**Rattus norvegicus Cachd1, VWFA and cache domain-containing protein 1**

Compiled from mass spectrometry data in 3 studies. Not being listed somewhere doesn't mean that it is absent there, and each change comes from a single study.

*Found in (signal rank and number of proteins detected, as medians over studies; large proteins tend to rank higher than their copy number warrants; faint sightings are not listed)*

INS-1 cells: no. 2000 of 5000 (1 study)
neurointermediate lobe of pituitary: no. 4000 of 7000 (1 study)
INS-1E cells: no. 5700 of 10000 (1 study)

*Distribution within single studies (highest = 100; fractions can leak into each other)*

fractions of INS-1E cells: nucleus 100, membranes 83, whole 45

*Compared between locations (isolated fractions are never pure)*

nucleus vs total lysate, in Rattus norvegicus INS-1E cells: 2.1× higher (n=3)